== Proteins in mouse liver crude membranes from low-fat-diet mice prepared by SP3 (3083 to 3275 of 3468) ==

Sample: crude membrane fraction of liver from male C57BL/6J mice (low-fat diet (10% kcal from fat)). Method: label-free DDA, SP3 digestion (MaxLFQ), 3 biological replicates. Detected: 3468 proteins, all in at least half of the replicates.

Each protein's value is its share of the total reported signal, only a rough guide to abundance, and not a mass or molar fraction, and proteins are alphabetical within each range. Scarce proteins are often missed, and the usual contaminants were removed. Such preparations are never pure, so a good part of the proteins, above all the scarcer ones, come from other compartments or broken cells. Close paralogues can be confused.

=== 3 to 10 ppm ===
ATP-binding cassette sub-family D member 2 (Abcd2) [Q61285]: usual location: peroxisome; Protein ABHD15 (Abhd15) [Q5F2F2]: usual location: secreted; 1-acylglycerol-3-phosphate O-acyltransferase ABHD5 (Abhd5) [Q9DBL9]: usual location: cytoplasm and lipid droplet; Fatty acid CoA ligase Acsl3 (Acsl3) [Q9CZW4]: usual location: mitochondrion and peroxisome; Alpha-adducin (Add1) [Q9QYC0]: usual location: cytoplasm and cytoskeleton; Arf-GAP domain and FG repeat-containing protein 2 (Agfg2) [Q80WC7]; AH receptor-interacting protein (Aip) [O08915]: usual location: cytoplasm; Proline-rich AKT1 substrate 1 (Akt1s1) [Q9D1F4]: usual location: cytoplasm and cytosol; Rabankyrin-5 (Ankfy1) [Q810B6]: usual location: cytoplasm and endosome membrane; Amine oxidase [copper-containing] 3 (Aoc3) [O70423]: usual location: cell membrane; E3 ubiquitin-protein ligase ARIH2 (Arih2) [Q9Z1K6]: usual location: nucleus and cytoplasm; Sarcoplasmic/endoplasmic reticulum calcium ATPase regulator ARLN (Arln) [Q99M08]: usual location: endoplasmic reticulum; Isoaspartyl peptidase/L-asparaginase (Asrgl1) [Q8C0M9]: usual location: cytoplasm; Autophagy-related protein 9A (Atg9a) [Q68FE2]: usual location: preautophagosomal structure membrane and cytoplasmic vesicle; Plasma membrane calcium-transporting ATPase 4 (Atp2b4) [Q6Q477]: usual location: membrane and cell projection; BAR/IMD domain-containing adapter protein 2 (Baiap2) [Q8BKX1]: usual location: cytoplasm and membrane; Basal cell adhesion molecule (Bcam) [Q9R069]: usual location: cell membrane; Branched-chain-amino-acid aminotransferase, mitochondrial (Bcat2) [O35855]: usual location: mitochondrion; Mitochondrial chaperone BCS1 (Bcs1l) [Q9CZP5]: usual location: mitochondrion; BCL2/adenovirus E1B 19 kDa protein-interacting protein 3-like (Bnip3l) [Q9Z2F7]: usual location: nucleus and endoplasmic reticulum; BSD domain-containing protein 1 (Bsdc1) [Q80Y55]; Protein BUD31 homolog (Bud31) [Q6PGH1]: usual location: nucleus; Caspase-7 (Casp7) [P97864]: usual location: cytoplasm and cytosol; Coiled-coil domain-containing protein 90B, mitochondrial (Ccdc90b) [Q8C3X2]: usual location: mitochondrion; CD151 antigen (Cd151) [O35566]: usual location: cell membrane.
CD2-associated protein (Cd2ap) [Q9JLQ0]: usual location: cytoplasm and cytoskeleton; CD5 antigen-like (Cd5l) [Q9QWK4]: usual location: secreted and cytoplasm; Cell division cycle 5-like protein (Cdc5l) [Q6A068]: usual location: nucleus and cytoplasm; Cyclin-dependent kinase 6 (Cdk6) [Q64261]: usual location: cytoplasm and nucleus; COX assembly mitochondrial protein 2 homolog (Cmc2) [Q8K199]: usual location: mitochondrion; Cap-specific mRNA (nucleoside-2'-O-)-methyltransferase 1 (Cmtr1) [Q9DBC3]: usual location: nucleus; Collagen alpha-1(I) chain (Col1a1) [P11087]: usual location: secreted and extracellular space; Collagen alpha-2(I) chain (Col1a2) [Q01149]: usual location: secreted and extracellular space; COMM domain-containing protein 1 (Commd1) [Q8K4M5]: usual location: nucleus and cytoplasm; Cleavage and polyadenylation specificity factor subunit 1 (Cpsf1) [Q9EPU4]: usual location: nucleus and nucleoplasm; C-terminal-binding protein 1 (Ctbp1) [O88712]: usual location: cytoplasm and nucleus; Cullin-4B (Cul4b) [A2A432]: usual location: cytoplasm and nucleus; NADPH oxidase 2 (Cybb) [Q61093]: usual location: cell membrane; CYFIP-related Rac1 interactor B (Cyrib) [Q921M7]: usual location: membrane and mitochondrion; Putative hydrolase DDAH2 (Ddah2) [Q99LD8]: usual location: cytoplasm and mitochondrion; ATP-dependent RNA helicase DDX18 (Ddx18) [Q8K363]: usual location: nucleus and nucleolus; Probable ATP-dependent RNA helicase DDX46 (Ddx46) [Q569Z5]: usual location: nucleus and cajal body; Deoxyguanosine kinase, mitochondrial (Dguok) [Q9QX60]: usual location: mitochondrion and cytoplasm; ATP-dependent RNA helicase DHX29 (Dhx29) [Q6PGC1]: usual location: cytoplasm; DnaJ homolog subfamily B member 1 (Dnajb1) [Q9QYJ3]: usual location: cytoplasm and nucleus; DnaJ homolog subfamily C member 22 (Dnajc22) [Q8CHS2]: usual location: membrane; DnaJ homolog subfamily C member 7 (Dnajc7) [Q9QYI3]: usual location: cytoplasm and nucleus; Deoxyribonuclease-2-alpha (Dnase2) [P56542]: usual location: lysosome; Desmocollin-2 (Dsc2) [P55292]: usual location: cell membrane and cell junction; D-aminoacyl-tRNA deacylase 1 (Dtd1) [Q9DD18]: usual location: nucleus and cytoplasm.
D-aminoacyl-tRNA deacylase 2 (Dtd2) [Q8BHA3]: usual location: cytoplasm; Elongation factor-like GTPase 1 (Efl1) [Q8C0D5]; Ephrin-B1 (Efnb1) [P52795]: usual location: cell membrane and membrane raft; Interferon-induced, double-stranded RNA-activated protein kinase (Eif2ak2) [Q03963]: usual location: cytoplasm and nucleus; Epidermal growth factor receptor substrate 15 (Eps15) [P42567]: usual location: cytoplasm and cell membrane; Epidermal growth factor receptor substrate 15-like 1 (Eps15l1) [Q60902]: usual location: cell membrane and nucleus; Endoplasmic reticulum lectin 1 (Erlec1) [Q8VEH8]: usual location: endoplasmic reticulum; Erlin-1 (Erlin1) [Q91X78]: usual location: endoplasmic reticulum; Exosome complex component CSL4 (Exosc1) [Q9DAA6]: usual location: nucleus and nucleolus; Exosome complex component MTR3 (Exosc6) [Q8BTW3]: usual location: cytoplasm and nucleus; FAS-associated factor 1 (Faf1) [P54731]: usual location: nucleus; L-fucose kinase (Fcsk) [Q7TMC8]; Fermitin family homolog 3 (Fermt3) [Q8K1B8]: usual location: cell projection and podosome; FHF complex subunit HOOK interacting protein 2A (Fhip2a) [Q8CDM8]; Frataxin, mitochondrial (Fxn) [O35943]: usual location: mitochondrion and cytoplasm; N-acetylgalactosamine-6-sulfatase (Galns) [Q571E4]: usual location: lysosome; Guanylate-binding protein 2 (Gbp2) [Q9Z0E6]: usual location: cytoplasmic vesicle membrane and Golgi; Glycerophosphodiester phosphodiesterase 1 (Gde1) [Q9JL56]: usual location: cell membrane and cytoplasmic vesicle membrane; GTPase IMAP family member GIMD1 (Gimd1) [E9PW74]; Golgin subfamily A member 7 (Golga7) [Q91W53]: usual location: Golgi; Glycerol-3-phosphate acyltransferase 3 (Gpat3) [Q8C0N2]: usual location: endoplasmic reticulum; Glycerophosphocholine phosphodiesterase GPCPD1 (Gpcpd1) [Q8C0L9]: usual location: cytoplasm and cytosol; G-protein coupled receptor 182 (Gpr182) [P43142]: usual location: cell membrane; General transcription factor II-I (Gtf2i) [Q9ESZ8]: usual location: cytoplasm and nucleus; Holocytochrome c-type synthase (Hccs) [P53702]: usual location: mitochondrion and membrane.
Homocysteine-responsive endoplasmic reticulum-resident ubiquitin-like domain member 1 protein (Herpud1) [Q9JJK5]: usual location: endoplasmic reticulum; Hereditary hemochromatosis protein homolog (Hfe) [P70387]: usual location: cell membrane; Protein Hook homolog 3 (Hook3) [Q8BUK6]: usual location: cytoplasm and cytoskeleton; Heat shock 70 kDa protein 14 (Hspa14) [Q99M31]: usual location: cytoplasm and cytosol; Heat shock protein beta-6 (Hspb6) [Q5EBG6]: usual location: cytoplasm and nucleus; Interferon-induced helicase C domain-containing protein 1 (Ifih1) [Q8R5F7]: usual location: cytoplasm and nucleus; Interleukin-1 receptor accessory protein (Il1rap) [Q61730]: usual location: cell membrane and secreted; Type II inositol 1,4,5-trisphosphate 5-phosphatase (Inpp5b) [Q8K337]: usual location: cytoplasm and cytosol; Importin-9 (Ipo9) [Q91YE6]: usual location: cytoplasm and nucleus; Ubiquitin-like protein ISG15 (Isg15) [Q64339]: usual location: cytoplasm and secreted; Plasma kallikrein (Klkb1) [P26262]: usual location: secreted; Importin subunit alpha-5 (Kpna1) [Q60960]: usual location: cytoplasm and nucleus; Laminin subunit beta-2 (Lamb2) [Q61292]: usual location: secreted and extracellular space; Ragulator complex protein LAMTOR2 (Lamtor2) [Q9JHS3]: usual location: late endosome membrane and lysosome; Galectin-related protein (Lgalsl) [Q8VED9]; Hormone-sensitive lipase (Lipe) [P54310]: usual location: cell membrane and membrane; Endoplasmic reticulum junction formation protein lunapark (Lnpk) [Q7TQ95]: usual location: endoplasmic reticulum; Low-density lipoprotein receptor-related protein 2 (Lrp2) [A2ARV4]: usual location: apical cell membrane and endosome lumen; Lysozyme C-2 (Lyz2) [P08905]: usual location: secreted; PDZ domain-containing protein MAGIX (Magix) [Q4KL35]; Alpha-mannosidase 2C1 (Man2c1) [Q91W89]: usual location: cytoplasm; Beta-mannosidase (Manba) [Q8K2I4]: usual location: lysosome; Ensconsin (Map7) [O88735]: usual location: cytoplasm and perinuclear region; E3 ubiquitin-protein ligase MIB1 (Mib1) [Q80SY4]: usual location: cytoplasm and cytoskeleton; Protein MON2 homolog (Mon2) [Q80TL7]: usual location: early endosome membrane.
Myosin phosphatase Rho-interacting protein (Mprip) [P97434]: usual location: cytoplasm and cytoskeleton; Large ribosomal subunit protein bL20m (Mrpl20) [Q9CQL4]: usual location: mitochondrion; Metallothionein-1 (Mt1) [P02802]; Myotubularin (Mtm1) [Q9Z2C5]: usual location: cytoplasm and cell membrane; Exosome RNA helicase MTR4 (Mtrex) [Q9CZU3]: usual location: nucleus and nucleoplasm; Mitochondrial ubiquitin ligase activator of NFKB 1 (Mul1) [Q8VCM5]: usual location: mitochondrion and peroxisome; Diphosphomevalonate decarboxylase (Mvd) [Q99JF5]: usual location: cytoplasm; N-alpha-acetyltransferase 35, NatC auxiliary subunit (Naa35) [Q6PHQ8]: usual location: cytoplasm; Nuclear cap-binding protein subunit 1 (Ncbp1) [Q3UYV9]: usual location: nucleus and cytoplasm; Nuclear receptor coactivator 5 (Ncoa5) [Q91W39]: usual location: nucleus; NADH dehydrogenase (ubiquinone) complex I, assembly factor 6 (Ndufaf6) [A2AIL4]: usual location: mitochondrion; Peptide-N(4)-(N-acetyl-beta-glucosaminyl)asparagine amidase (Ngly1) [Q9JI78]: usual location: cytoplasm; Nidogen-2 (Nid2) [O88322]: usual location: secreted and extracellular space; Glycylpeptide N-tetradecanoyltransferase 2 (Nmt2) [O70311]: usual location: cytoplasm and membrane; Nucleolar protein 16 (Nop16) [Q9CPT5]: usual location: nucleus and nucleolus; Nucleoplasmin-3 (Npm3) [Q9CPP0]: usual location: nucleus and nucleolus; NudC domain-containing protein 2 (Nudcd2) [Q9CQ48]: usual location: chromosome and centromere; Nuclear pore complex protein Nup98-Nup96 (Nup98) [Q6PFD9]: usual location: nucleus and nuclear pore complex; UDP-N-acetylglucosamine--peptide N-acetylglucosaminyltransferase 110 kDa subunit (Ogt) [Q8CGY8]: usual location: cytoplasm and nucleus; P2X purinoceptor 4 (P2rx4) [Q9JJX6]: usual location: cell membrane and lysosome; Protein disulfide-isomerase A2 (Pdia2) [D3Z6P0]: usual location: endoplasmic reticulum; Protein pelota homolog (Pelo) [Q80X73]: usual location: cytoplasm; Peroxisome assembly protein 26 (Pex26) [Q8BGI5]: usual location: peroxisome; Prefoldin subunit 2 (Pfdn2) [O70591]: usual location: nucleus and cytoplasm; Prefoldin subunit 5 (Pfdn5) [Q9WU28]: usual location: nucleus.
Pyroglutamyl-peptidase 1 (Pgpep1) [Q9ESW8]: usual location: cytoplasm; Plasmalemma vesicle-associated protein (Plvap) [Q91VC4]: usual location: cell membrane and membrane; Phosphomevalonate kinase (Pmvk) [Q9D1G2]: usual location: cytoplasm and cytosol; Pancreatic triacylglycerol lipase (Pnlip) [Q6P8U6]: usual location: secreted; DNA-directed RNA polymerases I, II, and III subunit RPABC1 (Polr2e) [Q80UW8]: usual location: nucleus and nucleolus; DNA-directed RNA polymerases I, II, and III subunit RPABC3 (Polr2h) [Q923G2]: usual location: nucleus and nucleolus; Protein phosphatase 1G (Ppm1g) [Q61074]: usual location: nucleus and membrane; Serine/threonine-protein phosphatase PP1-gamma catalytic subunit (Ppp1cc) [P63087]: usual location: cytoplasm and nucleus; Protein phosphatase 3 catalytic subunit alpha (Ppp3ca) [P63328]: usual location: cytoplasm and cell membrane; Serine/threonine-protein phosphatase 6 regulatory subunit 1 (Ppp6r1) [Q7TSI3]: usual location: cytoplasm; Polyglutamine-binding protein 1 (Pqbp1) [Q91VJ5]: usual location: nucleus and cytoplasmic granule; 5'-AMP-activated protein kinase catalytic subunit alpha-1 (Prkaa1) [Q5EG47]: usual location: cytoplasm and nucleus; Prolyl-tRNA synthetase associated domain-containing protein 1 (Prorsd1) [Q9D820]; U4/U6 small nuclear ribonucleoprotein Prp3 (Prpf3) [Q922U1]: usual location: nucleus; Pre-mRNA-processing factor 40 homolog A (Prpf40a) [Q9R1C7]: usual location: nucleus; Pre-mRNA-processing factor 6 (Prpf6) [Q91YR7]: usual location: nucleus and nucleoplasm; Ras-related protein Rab-35 (Rab35) [Q6PHN9]: usual location: cell membrane and membrane; Rab3 GTPase-activating protein catalytic subunit (Rab3gap1) [Q80UJ7]: usual location: cytoplasm and endoplasmic reticulum; Ras-related protein Rab-43 (Rab43) [Q8CG50]: usual location: cytoplasmic vesicle and phagosome; RNA-binding protein 15 (Rbm15) [Q0VBL3]: usual location: nucleus and nucleoplasm; RNA-binding protein with serine-rich domain 1 (Rnps1) [Q99M28]: usual location: nucleus and cytoplasm; Regulation of nuclear pre-mRNA domain-containing protein 1B (Rprd1b) [Q9CSU0]: usual location: nucleus; Ras-related GTP-binding protein C (Rragc) [Q99K70]: usual location: cytoplasm and nucleus; Reticulon-2 (Rtn2) [O70622]: usual location: endoplasmic reticulum and sarcoplasmic reticulum membrane; Protein S100-A11 (S100a11) [P50543]: usual location: cytoplasm and nucleus.
SAYSvFN domain-containing protein 1 (Saysd1) [Q8K190]: usual location: endoplasmic reticulum and cytoplasmic vesicle membrane; Sec1 family domain-containing protein 2 (Scfd2) [Q8BTY8]; Selenoprotein P (Selenop) [P70274]: usual location: secreted; Selenoprotein S (Selenos) [Q9BCZ4]: usual location: endoplasmic reticulum and cytoplasm; Single Ig IL-1-related receptor (Sigirr) [Q9JLZ8]: usual location: membrane; Solute carrier family 23 member 1 (Slc23a1) [Q9Z2J0]: usual location: cell membrane; Mitochondrial outer membrane protein SLC25A46 (Slc25a46) [Q9CQS4]: usual location: mitochondrion; STE20-like serine/threonine-protein kinase (Slk) [O54988]: usual location: cytoplasm; SWI/SNF complex subunit SMARCC2 (Smarcc2) [Q6PDG5]: usual location: nucleus; Synaptosomal-associated protein 47 (Snap47) [Q8R570]: usual location: endomembrane system and cytoplasm; Vacuolar-sorting protein SNF8 (Snf8) [Q9CZ28]: usual location: cytoplasm and endosome membrane; Protein SON (Son) [Q9QX47]: usual location: nucleus; Serine/arginine-rich splicing factor 4 (Srsf4) [Q8VE97]: usual location: nucleus; CMP-N-acetylneuraminate-beta-galactosamide-alpha-2,3-sialyltransferase 1 (St3gal1) [P54751]: usual location: Golgi and secreted; Stabilin-1 (Stab1) [Q8R4Y4]: usual location: membrane; Serine/threonine-protein kinase 24 (Stk24) [Q99KH8]: usual location: cytoplasm and nucleus; Serine/threonine-protein kinase 38 (Stk38) [Q91VJ4]: usual location: nucleus and cytoplasm; Syntaxin-17 (Stx17) [Q9D0I4]: usual location: endoplasmic reticulum and smooth endoplasmic reticulum membrane; Syntaxin-binding protein 2 (Stxbp2) [Q64324]; E3 ubiquitin-protein ligase synoviolin (Syvn1) [Q9DBY1]: usual location: endoplasmic reticulum; Dimethyladenosine transferase 1, mitochondrial (Tfb1m) [Q8JZM0]: usual location: mitochondrion; Thimet oligopeptidase (Thop1) [Q8C1A5]: usual location: cytoplasm; Transportin-3 (Tnpo3) [Q6P2B1]: usual location: nucleus and cytoplasm; Mitochondrial import receptor subunit TOM34 (Tomm34) [Q9CYG7]: usual location: cytoplasm and mitochondrion; EKC/KEOPS complex subunit Tprkb (Tprkb) [Q8QZZ7]: usual location: cytoplasm and cytosol.
Tripartite motif-containing protein 14 (Trim14) [Q8BVW3]: usual location: mitochondrion and cytoplasmic vesicle; CCA tRNA nucleotidyltransferase 1, mitochondrial (Trnt1) [Q8K1J6]: usual location: mitochondrion and cytoplasm; Tetraspanin-4 (Tspan4) [Q9DCK3]: usual location: membrane; Tubulin beta-6 chain (Tubb6) [Q922F4]: usual location: cytoplasm and cytoskeleton; Thymidine phosphorylase (Tymp) [Q99N42]; Ubiquitin-associated protein 2-like (Ubap2l) [Q80X50]: usual location: nucleus and chromosome; Ubiquitin-conjugating enzyme E2 variant 2 (Ube2v2) [Q9D2M8]; Vesicle transport protein USE1 (Use1) [Q9CQ56]: usual location: endoplasmic reticulum; Vacuolar protein sorting-associated protein 28 homolog (Vps28) [Q9D1C8]: usual location: cell membrane and late endosome membrane; von Willebrand factor (Vwf) [Q8CIZ8]: usual location: secreted and extracellular space; Actin nucleation-promoting factor WASL (Wasl) [Q91YD9]: usual location: cytoplasm and cytoskeleton; WD repeat-containing protein 26 (Wdr26) [Q8C6G8]: usual location: cytoplasm and nucleus; Methylosome protein WDR77 (Wdr77) [Q99J09]: usual location: nucleus and cytoplasm; 5'-3' exoribonuclease 2 (Xrn2) [Q9DBR1]: usual location: nucleus and nucleolus; Protein YIF1A (Yif1a) [Q91XB7]: usual location: endoplasmic reticulum and Golgi; Zinc finger protein-like 1 (Zfpl1) [Q9DB43]: usual location: Golgi; Zinc finger FYVE domain-containing protein 1 (Zfyve1) [Q810J8]: usual location: Golgi and endoplasmic reticulum; DBIRD complex subunit ZNF326 (Znf326) [O88291]: usual location: nucleus.